**TIF3C1 Eukaryotic translation initiation factor 3 subunit C in Arabidopsis thaliana [O49160]**

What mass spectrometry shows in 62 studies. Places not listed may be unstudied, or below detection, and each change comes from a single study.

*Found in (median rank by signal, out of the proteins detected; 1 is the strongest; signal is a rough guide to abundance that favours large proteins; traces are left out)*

mature pollen | #260 of 3700 (1 study)
cell suspension culture | #390 of 4800 (1 study)
embryo | #290 of 1900 (1 study)
cultured cells | #570 of 3500 (3 studies, 520 to 860)
leaf epidermis | #590 of 3700 (1 study)
whole plant | #690 of 4800 (4 studies, 640 to 2100)
leaf epidermis (Arabidopsis thaliana with Fusarium graminearum) | #730 of 3600 (1 study)
leaf | #740 of 2900 (8 studies, middle half 560 to 1500)
shoot | #960 of 4400 (5 studies, 600 to 3400)
seedling | #1000 of 4200 (18 studies, middle half 610 to 1300)
root | #1200 of 5700 (6 studies, 550 to 2400)
dry seed | #890 of 2800 (1 study)
seed | #700 of 1400 (3 studies, 360 to 750)
seedling (Arabidopsis thaliana with Actinacidiphila cocklensis) | #1100 of 2400 (1 study)
rosette | #1300 of 3100 (4 studies, 710 to 2500)
seedling (Arabidopsis thaliana with Actinacidiphila bryophytorum) | #1300 of 2400 (1 study)

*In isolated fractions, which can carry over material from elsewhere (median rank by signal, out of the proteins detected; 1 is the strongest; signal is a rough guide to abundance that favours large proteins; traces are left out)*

cultured cells, clathrin-coated vesicles | #130 of 3400 (1 study)
inflorescence, nuclei-enriched extract | #260 of 3200 (1 study)
leaf, membranes | #200 of 1500 (1 study)
cell suspension culture, soluble fraction | #580 of 6000 (1 study)
chloroplasts | #620 of 3700 (1 study)
cotyledon, soluble fraction | #510 of 1800 (1 study)
seed, monosomes | #1200 of 6300 (1 study)
seed, polysomes | #1400 of 6400 (1 study)
root, plasma membrane | #1300 of 4800 (1 study)

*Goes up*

iron deficiency vs control — rosette leaves of hydroponically grown Arabidopsis thaliana Col-0 plants — 2.8-fold (n=4)
pNHP1 line vs wild type — leaves of 28-day-old Arabidopsis thaliana plants — 2.1-fold (n=3)
pNHP2 line vs wild type — leaves of 28-day-old Arabidopsis thaliana plants — 2.2-fold (n=3)
90 min twilight vs 0 min twilight in wild type — rosettes of Arabidopsis thaliana Col-0 plants grown in 12 h light/12 h dark — 1.6-fold (n=4)
26 h vs 6 h after imbibition — seeds of Arabidopsis thaliana Col-0 — 1.9-fold (n=3)
imbibed (48 h) vs freshly harvested seeds, polysomal fraction — seeds of Arabidopsis thaliana accession Col-0 — 3.3-fold (n=3)
snap33-1 mutant vs wild type — 12-day-old Arabidopsis thaliana seedlings — 2.1-fold (n=3)

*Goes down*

72 h vs 48 h after imbibition — seeds of Arabidopsis thaliana Col-0 — 3.7-fold (n=3)
imbibed (48 h) vs after-ripened seeds, monosomal fraction — seeds of Arabidopsis thaliana accession Cvi-0 — 2.2-fold (n=3)
Cvi-0 vs Col-0, imbibed seeds, monosomal fraction — seeds of Arabidopsis thaliana accession Cvi-0 vs seeds of Arabidopsis thaliana accession Col-0 — 5.1-fold (n=3)
Cvi-0 vs Col-0, imbibed seeds, polysomal fraction — seeds of Arabidopsis thaliana accession Cvi-0 vs seeds of Arabidopsis thaliana accession Col-0 — 1.7-fold (n=3)
carbon starvation vs control with carbon — Arabidopsis thaliana Col-0 plants — 2.7-fold (n=4)
carbon starvation vs control with carbon, in atg7 knockout — Arabidopsis thaliana plants — 1.9-fold (n=4)
carbon starvation vs control with carbon, in atg8 nine-gene mutant — Arabidopsis thaliana plants — 2-fold (n=4)

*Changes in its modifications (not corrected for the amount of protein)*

K837 ubiquitination (K-ε-GG) (O49160): dexamethasone (10 µM, 6 h, VND7 induction) vs mock, in VND7-VP16-GR line — 10-day-old Arabidopsis thaliana seedlings — quantified only in VND7 DEX (n=4)